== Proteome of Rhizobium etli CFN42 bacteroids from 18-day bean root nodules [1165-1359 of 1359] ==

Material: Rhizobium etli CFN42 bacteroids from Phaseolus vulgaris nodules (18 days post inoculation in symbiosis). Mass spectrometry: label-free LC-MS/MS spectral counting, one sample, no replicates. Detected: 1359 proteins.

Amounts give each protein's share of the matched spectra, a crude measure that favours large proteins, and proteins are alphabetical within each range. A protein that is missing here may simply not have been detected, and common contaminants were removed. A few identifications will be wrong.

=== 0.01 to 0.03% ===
gene,accession,protein
A0A7W6ZCL5,A0A7W6ZCL5,Phosphoserine phosphatase
amaB,A0AAN1EL60,N-carbamoyl-L-amino acid hydrolase
aroA,A0A7W6ZFD7,3-phosphoshikimate 1-carboxyvinyltransferase
atpF1,A0AAN1EIX5,ATP synthase subunit b
atzB,A0AAN1BJS0,Hydroxydechloroatrazine ethylaminohydrolase
bioM,A0AAN1BER1,Biotin/cobalt ABC transporter ATP-binding protein
birA,A0AAN1EJR5,biotin--[biotin carboxyl-carrier protein] ligase
ccmF,A0AAN1BF56,Cytochrome-c-type biogenesis protein CcmF/CycK
cfa,A0AAN1BDP4,Cyclopropane-fatty-acyl-phospholipid synthase
coaA,A0AAN1BBZ3,Pantothenate kinase
cpaC-2,A0AAN1EMU6,Flp pilus assembly secretion protein CpaC 2
cpaD,A0AAN1BBW6,Pilus biogenesis protein CpaD
cyoB,A0AAN1EM69,Cytochrome o ubiquinol oxidase subunit 1
cysH,A0A7W7EE56,Adenosine 5'-phosphosulfate reductase
dgoK,A0AAN1EIN5,2-dehydro-3-deoxygalactonokinase
folA,A0AAN1BGP7,Dihydrofolate reductase
folD-1,A0AAN1EIV7,Bifunctional protein FolD
fur,A0A7W6VFD2,Ferric uptake regulation protein
GGE46_000078,A0A7W6Y7A8,Putative spermidine/putrescine transport system ATP-binding protein
GGE46_000737,A0A7W6ZDG0,Fe-S cluster assembly protein SufB
GGE46_000867,A0A7W6V673,Glutathione hydrolase proenzyme
GGE46_001097,A0A7W6ZE40,Non-heme chloroperoxidase
GGE46_001124,A0A7W6Y827,Polyhydroxyalkanoate synthase
GGE46_001398,A0A7W7EDN8,Zinc transporter
GGE46_001477,A0A7W6ZFX2,GST-like protein
GGE46_001510,A0A7W6ZEY1,"Catechol 2,3-dioxygenase-like lactoylglutathione lyase family enzyme"
GGE46_001568,A0A7W6V990,Dipeptide transport system ATP-binding protein
GGE46_001728,A0A7W7EDC0,3-hydroxyisobutyryl-CoA hydrolase
GGE46_002309,A0A7W6ZHW1,Prolyl oligopeptidase
GGE46_002346,A0A7W7EFN2,Citramalate synthase
GGE46_002529,A0A7W7EE87,Beta-lactamase
GGE46_002788,A0A7W6Y7R6,Phosphatase protein
GGE46_002900,A0A7W7EEN8,N-formylglutamate deformylase
GGE46_002980,A0A7W6ZH84,Beta-glucosidase
GGE46_002991,A0A7W6VA14,Oxidoreductase protein
GGE46_003224,A0A7W6VAJ4,Multiple sugar transport system substrate-binding protein
GGE46_003398,A0A7W6VAR5,Putative dehydrogenase
GGE46_003668,A0A7W6VB77,Lrp/AsnC family leucine-responsive transcriptional regulator
GGE46_004147,A0A7W6VE09,Chitooligosaccharide deacetylase
GGE46_004565,A0A7W6ZL96,Sugar phosphate isomerase/epimerase
GGE46_005056,A0A7W6ZMA9,Alpha-galactosidase
GGE46_005190,A0A7W6ZLQ1,DNA-binding IclR family transcriptional regulator
GGE46_005361,A0A7W6ZLT6,Alcohol dehydrogenase
GGE46_005811,A0A7W6YCR4,Fe-S cluster biogenesis protein NfuA
glgA,A0A7W6V9Y6,Glycogen synthase
glgX-1,A0AAN1BI48,Glycogen debranching enzyme GlgX 1
guaD,A0AAN1EKU9,Guanine deaminase
hisG,A0AAN1EIM7,ATP phosphoribosyltransferase
hrpB,A0AAN1EI61,ATP-dependent RNA helicase HrpB
ihfB,A0A7W6YAC0,Integration host factor subunit beta
iolB,A0AAN1BDZ4,5-deoxy-glucuronate isomerase
iolD,A0AAN1EJD2,"3,5/4-trihydroxycyclohexane-1,2-dione hydrolase"
kdgK,A0AAN1EKT9,2-dehydro-3-deoxygluconokinase
kdsD,A0AAN1BIE2,Arabinose 5-phosphate isomerase KdsD/KpsF
lepA,A0AAN1BBY2,Elongation factor 4
lldD-2,A0AAN1BHB1,L-lactate dehydrogenase (Cytochrome) 2
lysC,A0AAN1ELF5,Aspartokinase
metF,A0AAN1BH49,Methylenetetrahydrofolate reductase
mnmA,A0AAN1BJJ1,tRNA-specific 2-thiouridylase MnmA
mrcA,A0AAN1EJF9,Penicillin-binding protein 1A
mscS,A0AAN1BE35,Small-conductance mechanosensitive channel
nadA,A0AAN1BKU9,Quinolinate synthase
nadC,A0AAN1EMU3,Probable nicotinate-nucleotide pyrophosphorylase [carboxylating]
nodW-1,A0AAN1BL40,Response regulator nodulation protein NodW 1
NXC12_CH00077,A0AAN1BC50,LacI family transcriptional regulator protein
NXC12_CH00155,A0AAN1BBP6,SH3 domain-containing protein
NXC12_CH00161,A0AAN1EI30,Cell division DNA translocase FtsK/SpoIIIE family protein
NXC12_CH00399,A0AAN1BC70,Lipopolysaccharide assembly protein A domain-containing protein
NXC12_CH00457,A0AAN1EIN0,NTF2 domain-containing protein
NXC12_CH00542,A0AAN1BCY4,ADP/GDP-polyphosphate phosphotransferase
NXC12_CH00592,A0AAN1BCI1,DNA glycosylase protein
NXC12_CH00601,A0AAN1BCH7,TetR family transcriptional regulator protein
NXC12_CH00617,A0AAN1BCI6,DUF2948 family protein
NXC12_CH00685,A0AAN1EIH8,LuxR family transcriptional regulator protein
NXC12_CH00760,A0AAN1BCS8,Outer membrane AsmA-like protein
NXC12_CH00832,A0AAN1BCX8,Outer membrane protein
NXC12_CH00877,A0AAN1BED4,LuxR family transcriptional regulator protein
NXC12_CH01060,A0AAN1BDA4,NAD-dependent nucleoside-diphosphate-sugar epimerase protein
NXC12_CH01146,A0AAN1EIX4,SAM-dependent methyltransferase protein
NXC12_CH01195,A0AAN1BF61,Glutathione S-transferase protein
NXC12_CH01215,A0AAN1BE52,Prolyl oligopeptidase domain-containing protein
NXC12_CH01262,A0AAN1BE82,Glutathione S-transferase protein
NXC12_CH01282,A0AAN1EJ15,GCN5-related N-acetyltransferase protein
NXC12_CH01329,A0AAN1BDU6,Stress responsive alpha-beta barrel domain-containing protein
NXC12_CH01363,A0AAN1EJ73,Diacylglycerol kinase protein
NXC12_CH01480,A0AAN1BEL8,3-oxoacyl-(Acyl-carrier-protein) reductase protein
NXC12_CH01504,A0AAN1BE85,Peptidylprolyl isomerase PpiC-type domain-containing protein
NXC12_CH01563,A0AAN1EJB4,Riboflavin biosynthesis protein RibD
NXC12_CH01582,A0AAN1BE86,Ubiquinol-cytochrome c chaperone protein
NXC12_CH01604,A0AAN1BED2,GCN5-related N-acetyltransferase protein
NXC12_CH01786,A0AAN1BEG3,Nucleoside 2-deoxyribosyltransferase protein
NXC12_CH01791,A0AAN1BEP3,Acetate CoA-transferase YdiF
NXC12_CH01865,A0AAN1BEL3,NMT1/THI5 like domain-containing protein
NXC12_CH01879,A0AAN1BEM2,Transmembrane protein
NXC12_CH02004,A0AAN1EJS3,ATP-binding protein
NXC12_CH02012,A0AAN1BEV6,Zinc metalloprotease
NXC12_CH02055,A0AAN1BGN3,Uncharacterized protein
NXC12_CH02067,A0AAN1EJU6,Multidrug ABC transporter permease/ATP-binding protein
NXC12_CH02130,A0AAN1BFC7,GntR family transcriptional regulator protein
NXC12_CH02175,A0AAN1BFF5,GCN5-related N-acetyltransferase protein
NXC12_CH02230,A0AAN1BFZ5,Protein-export membrane protein SecG
NXC12_CH02232,A0AAN1BFR7,Alpha/beta hydrolase family protein
NXC12_CH02260,A0AAN1BG18,DUF599 domain-containing protein
NXC12_CH02307,A0AAN1BG47,AsmA-like domain-containing protein
NXC12_CH02331,A0AAN1BFP6,Lipid A 3-O-deacylase-related protein
NXC12_CH02395,A0AAN1BHA8,diguanylate cyclase
NXC12_CH02466,A0AAN1EK50,histidine kinase
NXC12_CH02480,A0AAN1BFZ7,Activator of Hsp90 ATPase 1 family protein
NXC12_CH02491,A0AAN1BFW3,CBS domain-containing protein
NXC12_CH02499,A0AAN1EKG4,Uracil-DNA glycosylase-like protein
NXC12_CH02524,A0AAN1BFY4,LacI family transcriptional regulator protein
NXC12_CH02535,A0AAN1BHL4,Zn-dependent alcohol dehydrogenase GroES-like protein
NXC12_CH02694,A0AAN1BGP4,Metal-dependent hydrolase protein
NXC12_CH02775,A0AAN1EKD7,Tetratricopeptide repeat-containing TonB-dependent receptor protein
NXC12_CH02781,A0AAN1BI10,Fumarylacetoacetate hydrolase protein
NXC12_CH02828,A0AAN1BI47,TetR family transcriptional regulator protein
NXC12_CH02840,A0AAN1EKH0,AraC family transcriptional regulator protein
NXC12_CH02870,A0AAN1EKI0,Aldo/keto reductase protein
NXC12_CH02897,A0AAN1BGQ8,RND family efflux transporter protein
NXC12_CH02959,A0AAN1BGQ6,Lytic murein transglycosylase-related protein
NXC12_CH03108,A0AAN1EKV5,3-deoxy-manno-octulosonate cytidylyltransferase
NXC12_CH03109,A0AAN1EKW3,Glycosyltransferase family 8 protein
NXC12_CH03125,A0AAN1EKQ9,MarR family transcriptional regulator protein
NXC12_CH03137,A0AAN1EKQ6,Lipoprotein
NXC12_CH03157,A0AAN1BH53,Multidrug ABC transporter permease/ATP-binding protein
NXC12_CH03165,A0AAN1BHH2,NUDIX hydrolase domain-containing protein
NXC12_CH03177,A0AAN1BH35,RNA polymerase sigma factor protein
NXC12_CH03189,A0AAN1BIQ9,TonB-dependent hemoglobin/transferrin/lactoferrin family receptor protein
NXC12_CH03211,A0AAN1BHL3,Alpha amylase protein
NXC12_CH03258,A0AAN1BHD3,5-hydroxyisourate hydrolase
NXC12_CH03348,A0AAN1BHZ3,Membrane fusion protein (MFP) family protein
NXC12_CH03362,A0AAN1BHF6,Esterase family protein
NXC12_CH03397,A0AAN1EKY5,RNA polymerase sigma factor
NXC12_CH03400,A0AAN1EL50,histidine kinase
NXC12_CH03624,A0AAN1EL67,NAD-dependent epimerase/dehydratase family protein
NXC12_CH03677,A0AAN1BI07,DUF4865 domain-containing protein
NXC12_CH03680,A0AAN1BIF9,Uncharacterized protein
NXC12_CH03695,A0AAN1BIH0,Nodulation efficiency NfeD-like protein
NXC12_CH03730,A0AAN1ELL5,Circularly permuted ATPgrasp domain-containing protein
NXC12_CH03761,A0AAN1ELG3,D-2-hydroxyacid dehydrogenase protein
NXC12_CH03844,A0AAN1BID9,Phytanoyl-CoA dioxygenase protein
NXC12_CH03870,A0AAN1BIE7,3-oxoacyl-(Acyl-carrier-protein) reductase protein
NXC12_CH03910,A0AAN1BK11,SAM-dependent methyltransferase protein
NXC12_CH03937,A0AAN1ELL9,Corrinoid adenosyltransferase
NXC12_CH03994,A0AAN1BJ66,Sn-glycerol-3-phosphate ABC transporter ATP-binding protein
NXC12_CH04048,A0AAN1ELR5,AFG1-family ATPase protein
NXC12_CH04127,A0AAN1BKD3,Cyclic nucleotide-binding domain-containing protein
NXC12_CH04193,A0AAN1BJI6,Thiamine diphosphokinase
NXC12_CH04202,A0AAN1BIZ4,Lipocalin-like domain-containing protein
NXC12_CH04210,A0AAN1BJC3,beta-mannosidase
NXC12_CH04222,A0AAN1BJ15,Glycoamylase family protein
NXC12_CH04241,A0AAN1BJE4,Peptidase M23 family protein
NXC12_CH04265,A0AAN1BKT4,Lytic murein transglycosylase-related protein
NXC12_PA00081,A0AAN1BJB1,Aldo/keto reductase protein
NXC12_PA00149,A0AAN1EMA1,Inner membrane transporter Tim44-related protein
NXC12_PC00050,A0AAN1BLF5,Carbohydrate esterase 4 superfamily protein
NXC12_PC00053,A0AAN1BK17,Metallo-beta-lactamase family hydrolase protein
NXC12_PC00217,A0AAN1BLR2,Glutathione S-transferase protein
NXC12_PC00234,A0AAN1BKE1,Amino acid ABC transporter ATP-binding protein
NXC12_PC00243,A0AAN1EMI7,Endonuclease/exonuclease/phosphatase family protein
NXC12_PC00308,A0AAN1BLX1,IclR family transcriptional regulator protein
NXC12_PC00410,A0AAN1EMS7,Secreted protein
NXC12_PC00412,A0AAN1BKR6,Cellobiose phosphorylase protein
NXC12_PC00464,A0AAN1BLB1,LacI family transcriptional regulator protein
NXC12_PD00285,A0AAN1EMV5,SIR2 family protein
NXC12_PE00093,A0AAN1BLY5,LacI family transcriptional regulator protein
NXC12_PE00095,A0AAN1BNM0,3-oxoacyl-(Acyl-carrier-protein) reductase protein
NXC12_PE00413,A0AAN1ENS1,Acriflavin resistance protein
pccB,A0AAN1BFW6,Propionyl-CoA carboxylase beta chain
pepT,A0AAN1BKG0,Peptidase T
phnL,A0AAN1BBQ1,Phosphonate ABC transporter ATP-binding protein PhnL
phoQ,A0AAN1EJF5,histidine kinase
prfC,A0AAN1EID6,Peptide chain release factor 3
proA,A0AAN1ELQ6,Gamma-glutamyl phosphate reductase
purC-1,A0AAN1BFX8,Phosphoribosylaminoimidazole-succinocarboxamide synthase
purD,A0AAN1BEN4,Phosphoribosylamine--glycine ligase
queA,A0A7W6ZDP4,S-adenosylmethionine:tRNA ribosyltransferase-isomerase
repA,Q8KY16,RepA
repA-5_2,A0AAN1ENP8,Plasmid partitioning protein RepA 5-2
ribH-2,A0AAN1BGD5,"6,7-dimethyl-8-ribityllumazine synthase"
rlmH,A0AAN1BJH1,Ribosomal RNA large subunit methyltransferase H
rlmN,A0AAN1BJ84,Dual-specificity RNA methyltransferase RlmN
rocD,A0AAN1BIN9,ornithine aminotransferase
ropA-1,A0AAN1BFH7,Porin
rpmB,A0A7W6Y6W0,Large ribosomal subunit protein bL28
rppH,A0A7W6ZG71,RNA pyrophosphohydrolase
rsmH,A0A7W6ZCN4,Ribosomal RNA small subunit methyltransferase H
soxG-1,A0AAN1BIN4,Sarcosine oxidase gamma subunit SoxG 1
sufD,A0AAN1EJZ8,SUF system Fe-S cluster assembly protein SufD
surE,A0A7W6V6M1,5'-nucleotidase SurE
tatB,A0AAN1BGD6,Sec-independent protein translocase protein TatB
trhO,A0A7W6ZHT3,tRNA uridine(34) hydroxylase
trmJ,A0A7W6ZDK3,tRNA (cytidine/uridine-2'-O-)-methyltransferase TrmJ
uppS,A0AAN1BGE1,Isoprenyl transferase
wzt,Q93UN1,ABC-transporter ATP-binding component